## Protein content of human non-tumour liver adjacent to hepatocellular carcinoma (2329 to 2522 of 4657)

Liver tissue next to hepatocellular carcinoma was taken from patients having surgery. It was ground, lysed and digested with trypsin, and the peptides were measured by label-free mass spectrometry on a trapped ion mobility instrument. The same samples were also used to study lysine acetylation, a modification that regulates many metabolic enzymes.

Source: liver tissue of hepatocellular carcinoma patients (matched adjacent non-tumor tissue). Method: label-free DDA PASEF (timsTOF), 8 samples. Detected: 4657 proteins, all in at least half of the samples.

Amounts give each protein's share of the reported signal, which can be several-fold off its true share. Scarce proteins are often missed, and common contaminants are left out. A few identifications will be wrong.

| gene | protein id | description | amount (ppm) | found in |
| --- | --- | --- | --- | --- |
| RHOT2 | Q8IXI1 | Mitochondrial Rho GTPase 2 | 25 | 8/8 |
| SNRPD1 | P62314 | Small nuclear ribonucleoprotein Sm D1 | 25 | 8/8 |
| NAGLU | P54802 | Alpha-N-acetylglucosaminidase | 25 | 8/8 |
| GMPS | P49915 | GMP synthase [glutamine-hydrolyzing] | 25 | 8/8 |
| PCNA | P12004 | Proliferating cell nuclear antigen | 25 | 8/8 |
| LNPK | Q9C0E8 | Endoplasmic reticulum junction formation protein lunapark | 25 | 8/8 |
| PITHD1 | Q9GZP4 | PITH domain-containing protein 1 | 25 | 8/8 |
| ALPL | P05186 | Alkaline phosphatase, tissue-nonspecific isozyme | 25 | 8/8 |
| DCAF11 | Q8TEB1 | DDB1- and CUL4-associated factor 11 | 25 | 8/8 |
| C8B | P07358 | Complement component C8 beta chain | 25 | 8/8 |
| BACC1 | Q8IXM2 | BPTF-associated chromatin complex component 1 | 25 | 8/8 |
| CROT | Q9UKG9 | Peroxisomal carnitine O-octanoyltransferase | 25 | 8/8 |
| ACSL4 | O60488 | Long-chain-fatty-acid--CoA ligase 4 | 25 | 8/8 |
| MTREX | P42285 | Exosome RNA helicase MTR4 | 25 | 8/8 |
| GLIPR2 | Q9H4G4 | Golgi-associated plant pathogenesis-related protein 1 | 25 | 8/8 |
| MAP1S | Q66K74 | Microtubule-associated protein 1S | 25 | 8/8 |
| EIF2B3 | Q9NR50 | Translation initiation factor eIF2B subunit gamma | 25 | 8/8 |
| SYAP1 | Q96A49 | Synapse-associated protein 1 | 25 | 8/8 |
| SLC22A1 | O15245 | Solute carrier family 22 member 1 | 25 | 8/8 |
| MAP2K1 | Q02750 | Dual specificity mitogen-activated protein kinase kinase 1 | 25 | 8/8 |
| LBP | P18428 | Lipopolysaccharide-binding protein | 25 | 8/8 |
| SP100 | P23497 | Nuclear autoantigen Sp-100 | 25 | 8/8 |
| ELP2 | Q6IA86 | Elongator complex protein 2 | 24 | 8/8 |
| GOLIM4 | O00461 | Golgi integral membrane protein 4 | 24 | 8/8 |
| PDHX | O00330 | Pyruvate dehydrogenase protein X component, mitochondrial | 24 | 8/8 |
| TOR1AIP1 | Q5JTV8 | Torsin-1A-interacting protein 1 | 24 | 8/8 |
| APIP | Q96GX9 | Methylthioribulose-1-phosphate dehydratase | 24 | 8/8 |
| IAH1 | Q2TAA2 | Isoamyl acetate-hydrolyzing esterase 1 homolog | 24 | 8/8 |
| RPL29 | P47914 | Large ribosomal subunit protein eL29 | 24 | 8/8 |
| RDH10 | Q8IZV5 | Retinol dehydrogenase 10 | 24 | 8/8 |
| U2AF1L5 | P0DN76 | Splicing factor U2AF 35 kDa subunit-like protein | 24 | 8/8 |
| EIF2A | Q9BY44 | Eukaryotic translation initiation factor 2A | 24 | 8/8 |
| NPTN | Q9Y639 | Neuroplastin | 24 | 8/8 |
| RBBP9 | O75884 | Serine hydrolase RBBP9 | 24 | 8/8 |
| RELA | Q04206 | Transcription factor p65 | 24 | 8/8 |
| FKBP11 | Q9NYL4 | Peptidyl-prolyl cis-trans isomerase FKBP11 | 24 | 8/8 |
| HSD17B7 | P56937 | 3-keto-steroid reductase/17-beta-hydroxysteroid dehydrogenase 7 | 24 | 8/8 |
| MST1 | P26927 | Hepatocyte growth factor-like protein | 24 | 8/8 |
| ENOPH1 | Q9UHY7 | Enolase-phosphatase E1 | 24 | 8/8 |
| PKP2 | Q99959 | Plakophilin-2 | 24 | 8/8 |
| XPOT | O43592 | Exportin-T | 24 | 8/8 |
| CTSF | Q9UBX1 | Cathepsin F | 24 | 6/8 |
| MYO1E | Q12965 | Unconventional myosin-Ie | 24 | 8/8 |
| SDC1 | P18827 | Syndecan-1 | 24 | 8/8 |
| TSNAX | Q99598 | Translin-associated protein X | 24 | 8/8 |
| PTER | Q96BW5 | N-acetyltaurine hydrolase | 24 | 8/8 |
| TATDN1 | Q6P1N9 | Deoxyribonuclease TATDN1 | 24 | 8/8 |
| SLC22A7 | Q9Y694 | Solute carrier family 22 member 7 | 24 | 7/8 |
| USP47 | Q96K76 | Ubiquitin carboxyl-terminal hydrolase 47 | 24 | 8/8 |
| ATP5F1EP2 | Q5VTU8 | ATP synthase subunit epsilon-like protein, mitochondrial | 24 | 8/8 |
| HIP1R | O75146 | Huntingtin-interacting protein 1-related protein | 24 | 8/8 |
| IYD | Q6PHW0 | Iodotyrosine deiodinase 1 | 24 | 8/8 |
| UFC1 | Q9Y3C8 | Ubiquitin-fold modifier-conjugating enzyme 1 | 24 | 8/8 |
| SPATA20 | Q8TB22 | Spermatogenesis-associated protein 20 | 24 | 8/8 |
| VPS35L | Q7Z3J2 | VPS35 endosomal protein-sorting factor-like | 24 | 8/8 |
| GPD2 | P43304 | Glycerol-3-phosphate dehydrogenase, mitochondrial | 24 | 8/8 |
| CHORDC1 | Q9UHD1 | Cysteine and histidine-rich domain-containing protein 1 | 24 | 8/8 |
| GOLGA2 | Q08379 | Golgin subfamily A member 2 | 24 | 8/8 |
| PAFAH1B3 | Q15102 | Platelet-activating factor acetylhydrolase IB subunit alpha1 | 24 | 8/8 |
| NUP160 | Q12769 | Nuclear pore complex protein Nup160 | 24 | 8/8 |
| SH3GLB2 | Q9NR46 | Endophilin-B2 | 24 | 8/8 |
| LAMTOR1 | Q6IAA8 | Ragulator complex protein LAMTOR1 | 24 | 8/8 |
| MRI1 | Q9BV20 | Methylthioribose-1-phosphate isomerase | 24 | 8/8 |
| PEX14 | O75381 | Peroxisomal membrane protein PEX14 | 24 | 8/8 |
| SEPTIN10 | Q9P0V9 | Septin-10 | 24 | 8/8 |
| TSPAN6 | O43657 | Tetraspanin-6 | 24 | 8/8 |
| NUDT6 | P53370 | Nucleoside diphosphate-linked moiety X motif 6 | 24 | 8/8 |
| CASP1 | P29466 | Caspase-1 | 24 | 8/8 |
| AP1S1 | P61966 | AP-1 complex subunit sigma-1A | 24 | 8/8 |
| TNPO3 | Q9Y5L0 | Transportin-3 | 24 | 8/8 |
| FABP3 | P05413 | Fatty acid-binding protein, heart | 24 | 8/8 |
| CSTF2 | P33240 | Cleavage stimulation factor subunit 2 | 24 | 8/8 |
| PPP3CA | Q08209 | Protein phosphatase 3 catalytic subunit alpha | 23 | 8/8 |
| GPC6 | Q9Y625 | Glypican-6 | 23 | 8/8 |
| LXN | Q9BS40 | Latexin | 23 | 8/8 |
| LSP1 | P33241 | Lymphocyte-specific protein 1 | 23 | 8/8 |
| SKIC8 | Q9GZS3 | Superkiller complex protein 8 | 23 | 8/8 |
| SEC16A | O15027 | Protein transport protein Sec16A | 23 | 8/8 |
| RETREG3 | Q86VR2 | Reticulophagy regulator 3 | 23 | 8/8 |
| ABCB8 | Q9NUT2 | Mitochondrial potassium channel ATP-binding subunit | 23 | 8/8 |
| VAC14 | Q08AM6 | Protein VAC14 homolog | 23 | 8/8 |
| NDUFAF2 | Q8N183 | NADH dehydrogenase [ubiquinone] 1 alpha subcomplex assembly factor 2 | 23 | 7/8 |
| GALK2 | Q01415 | N-acetylgalactosamine kinase | 23 | 8/8 |
| NBAS | A2RRP1 | NBAS subunit of NRZ tethering complex | 23 | 8/8 |
| OGFR | Q9NZT2 | Opioid growth factor receptor | 23 | 8/8 |
| MTOR | P42345 | Serine/threonine-protein kinase mTOR | 23 | 8/8 |
| TNS2 | Q63HR2 | Tensin-2 | 23 | 8/8 |
| SH3GL1 | Q99961 | Endophilin-A2 | 23 | 8/8 |
| FNTA | P49354 | Protein farnesyltransferase/geranylgeranyltransferase type-1 subunit alpha | 23 | 8/8 |
| PTPN1 | P18031 | Tyrosine-protein phosphatase non-receptor type 1 | 23 | 8/8 |
| WDR77 | Q9BQA1 | Methylosome protein WDR77 | 23 | 8/8 |
| FKBP9 | O95302 | Peptidyl-prolyl cis-trans isomerase FKBP9 | 23 | 7/8 |
| IGSF8 | Q969P0 | Immunoglobulin superfamily member 8 | 23 | 8/8 |
| UBL4A | P11441 | Ubiquitin-like protein 4A | 23 | 7/8 |
| AKT1 | P31749 | RAC-alpha serine/threonine-protein kinase | 23 | 8/8 |
| PARP10 | Q53GL7 | Protein mono-ADP-ribosyltransferase PARP10 | 23 | 7/8 |
| DCUN1D1 | Q96GG9 | DCN1-like protein 1 | 23 | 8/8 |
| SPATS2L | Q9NUQ6 | SPATS2-like protein | 23 | 8/8 |
| AEBP1 | Q8IUX7 | Adipocyte enhancer-binding protein 1 | 23 | 8/8 |
| CARS2 | Q9HA77 | Probable cysteine--tRNA ligase, mitochondrial | 23 | 8/8 |
| PGP | A6NDG6 | Glycerol-3-phosphate phosphatase | 23 | 8/8 |
| PXDN | Q92626 | Peroxidasin homolog | 23 | 8/8 |
| CDIPT | O14735 | CDP-diacylglycerol--inositol 3-phosphatidyltransferase | 23 | 8/8 |
| TMEM97 | Q5BJF2 | Sigma intracellular receptor 2 | 23 | 8/8 |
| ARSD | P51689 | Arylsulfatase D | 23 | 8/8 |
| ACSF3 | Q4G176 | Malonate--CoA ligase ACSF3, mitochondrial | 23 | 8/8 |
| GNS | P15586 | N-acetylglucosamine-6-sulfatase | 23 | 8/8 |
| TARS2 | Q9BW92 | Threonine--tRNA ligase, mitochondrial | 23 | 8/8 |
| FCGRT | P55899 | IgG receptor FcRn large subunit p51 | 23 | 8/8 |
| STX7 | O15400 | Syntaxin-7 | 23 | 8/8 |
| GNA11 | P29992 | Guanine nucleotide-binding protein subunit alpha-11 | 23 | 8/8 |
| BTF3L4 | Q96K17 | Transcription factor BTF3 homolog 4 | 23 | 8/8 |
| CRLF3 | Q8IUI8 | Cytokine receptor-like factor 3 | 22 | 8/8 |
| MAN1A1 | P33908 | Mannosyl-oligosaccharide 1,2-alpha-mannosidase IA | 22 | 8/8 |
| EPN1 | Q9Y6I3 | Epsin-1 | 22 | 8/8 |
| CLEC4G | Q6UXB4 | C-type lectin domain family 4 member G | 22 | 8/8 |
| ACMSD | Q8TDX5 | 2-amino-3-carboxymuconate-6-semialdehyde decarboxylase | 22 | 8/8 |
| ITCH | Q96J02 | E3 ubiquitin-protein ligase Itchy homolog | 22 | 7/8 |
| NDUFS5 | O43920 | NADH dehydrogenase [ubiquinone] iron-sulfur protein 5 | 22 | 8/8 |
| NECAP2 | Q9NVZ3 | Adaptin ear-binding coat-associated protein 2 | 22 | 8/8 |
| PPIL3 | Q9H2H8 | Peptidyl-prolyl cis-trans isomerase-like 3 | 22 | 8/8 |
| RAB13 | P51153 | Ras-related protein Rab-13 | 22 | 6/8 |
| HSPA2 | P54652 | Heat shock-related 70 kDa protein 2 | 22 | 8/8 |
| PIP4K2A | P48426 | Phosphatidylinositol 5-phosphate 4-kinase type-2 alpha | 22 | 8/8 |
| FAM3C | Q92520 | Protein FAM3C | 22 | 8/8 |
| EXOC3L4 | Q17RC7 | Exocyst complex component 3-like protein 4 | 22 | 7/8 |
| USP19 | O94966 | Ubiquitin carboxyl-terminal hydrolase 19 | 22 | 4/8 |
| PPP2R5A | Q15172 | Serine/threonine-protein phosphatase 2A 56 kDa regulatory subunit alpha isoform | 22 | 8/8 |
| EIF1AY | O14602 | Eukaryotic translation initiation factor 1A, Y-chromosomal | 22 | 7/8 |
| RBM12 | Q9NTZ6 | RNA-binding protein 12 | 22 | 8/8 |
| PAXX | Q9BUH6 | Protein PAXX | 22 | 8/8 |
| CD5L | O43866 | CD5 antigen-like | 22 | 8/8 |
| VPS26C | O14972 | Vacuolar protein sorting-associated protein 26C | 22 | 8/8 |
| HLA-DQB1 | P01920 | HLA class II histocompatibility antigen, DQ beta 1 chain | 22 | 8/8 |
| DPM3 | Q9P2X0 | Dolichol-phosphate mannosyltransferase subunit 3 | 22 | 8/8 |
| SCRN1 | Q12765 | Secernin-1 | 22 | 8/8 |
| PSMD10 | O75832 | 26S proteasome non-ATPase regulatory subunit 10 | 22 | 8/8 |
| ARHGEF1 | Q92888 | Rho guanine nucleotide exchange factor 1 | 22 | 8/8 |
| UFM1 | P61960 | Ubiquitin-fold modifier 1 | 22 | 7/8 |
| TIMM8B | Q9Y5J9 | Mitochondrial import inner membrane translocase subunit Tim8 B | 22 | 8/8 |
| TMEM82 | A0PJX8 | Transmembrane protein 82 | 22 | 8/8 |
| OXR1 | Q8N573 | Oxidation resistance protein 1 | 22 | 8/8 |
| MYADM | Q96S97 | Myeloid-associated differentiation marker | 22 | 6/8 |
| BROX | Q5VW32 | BRO1 domain-containing protein BROX | 22 | 8/8 |
| CAD | P27708 | Multifunctional protein CAD | 22 | 8/8 |
| FCGR3A | P08637 | Low affinity immunoglobulin gamma Fc region receptor III-A | 22 | 8/8 |
| MPC1 | Q9Y5U8 | Mitochondrial pyruvate carrier 1 | 22 | 8/8 |
| TNS3 | Q68CZ2 | Tensin-3 | 22 | 8/8 |
| VAV2 | P52735 | Guanine nucleotide exchange factor VAV2 | 22 | 8/8 |
| CHMP4B | Q9H444 | Charged multivesicular body protein 4b | 22 | 8/8 |
| SARNP | P82979 | SAP domain-containing ribonucleoprotein | 22 | 7/8 |
| EXOC4 | Q96A65 | Exocyst complex component 4 | 22 | 8/8 |
| ARFIP1 | P53367 | Arfaptin-1 | 22 | 8/8 |
| TRAPPC8 | Q9Y2L5 | Trafficking protein particle complex subunit 8 | 22 | 8/8 |
| RAB35 | Q15286 | Ras-related protein Rab-35 | 22 | 8/8 |
| RFTN1 | Q14699 | Raftlin | 22 | 8/8 |
| CSNK2B | P67870 | Casein kinase II subunit beta | 22 | 8/8 |
| VPS36 | Q86VN1 | Vacuolar protein-sorting-associated protein 36 | 22 | 8/8 |
| ANG | P03950 | Angiogenin | 22 | 8/8 |
| GAK | O14976 | Cyclin-G-associated kinase | 22 | 8/8 |
| GLYR1 | Q49A26 | Cytokine-like nuclear factor N-PAC | 22 | 8/8 |
| SLC2A1 | P11166 | Solute carrier family 2, facilitated glucose transporter member 1 | 22 | 8/8 |
| UBA3 | Q8TBC4 | NEDD8-activating enzyme E1 catalytic subunit | 22 | 8/8 |
| TMEM176B | Q3YBM2 | Transmembrane protein 176B | 22 | 8/8 |
| NIF3L1 | Q9GZT8 | NIF3-like protein 1 | 22 | 8/8 |
| ERLEC1 | Q96DZ1 | Endoplasmic reticulum lectin 1 | 21 | 8/8 |
| IFITM3 | Q01628 | Interferon-induced transmembrane protein 3 | 21 | 8/8 |
| MRPS27 | Q92552 | Small ribosomal subunit protein mS27 | 21 | 8/8 |
| EFHD1 | Q9BUP0 | EF-hand domain-containing protein D1 | 21 | 8/8 |
| STX4 | Q12846 | Syntaxin-4 | 21 | 8/8 |
| MNDA | P41218 | Myeloid cell nuclear differentiation antigen | 21 | 8/8 |
| DEK | P35659 | Protein DEK | 21 | 8/8 |
| PNPLA6 | Q8IY17 | Patatin-like phospholipase domain-containing protein 6 | 21 | 8/8 |
| COMMD5 | Q9GZQ3 | COMM domain-containing protein 5 | 21 | 6/8 |
| LTBP4 | Q8N2S1 | Latent-transforming growth factor beta-binding protein 4 | 21 | 8/8 |
| PTGR3 | Q8N4Q0 | Prostaglandin reductase 3 | 21 | 8/8 |
| ABCB4 | P21439 | Phosphatidylcholine translocator ABCB4 | 21 | 8/8 |
| ATXN10 | Q9UBB4 | Ataxin-10 | 21 | 8/8 |
| CCDC93 | Q567U6 | Coiled-coil domain-containing protein 93 | 21 | 8/8 |
| STK24 | Q9Y6E0 | Serine/threonine-protein kinase 24 | 21 | 8/8 |
| TRIP6 | Q15654 | Thyroid receptor-interacting protein 6 | 21 | 8/8 |
| FUCA2 | Q9BTY2 | Plasma alpha-L-fucosidase | 21 | 8/8 |
| DENR | O43583 | Density-regulated protein | 21 | 8/8 |
| COX20 | Q5RI15 | Cytochrome c oxidase assembly protein COX20, mitochondrial | 21 | 8/8 |
| MYBBP1A | Q9BQG0 | Myb-binding protein 1A | 21 | 8/8 |
| ATP6V0A1 | Q93050 | V-type proton ATPase 116 kDa subunit a 1 | 21 | 8/8 |
| S100A16 | Q96FQ6 | Protein S100-A16 | 21 | 8/8 |
| ERMP1 | Q7Z2K6 | Endoplasmic reticulum metallopeptidase 1 | 21 | 8/8 |
| TMEM126A | Q9H061 | Transmembrane protein 126A | 21 | 8/8 |
| EI24 | O14681 | Etoposide-induced protein 2.4 homolog | 21 | 8/8 |
| FKBP8 | Q14318 | Peptidyl-prolyl cis-trans isomerase FKBP8 | 21 | 8/8 |
| VBP1 | P61758 | Prefoldin subunit 3 | 21 | 8/8 |
| PPM1F | P49593 | Protein phosphatase 1F | 21 | 8/8 |
| TMEM70 | Q9BUB7 | Transmembrane protein 70, mitochondrial | 21 | 8/8 |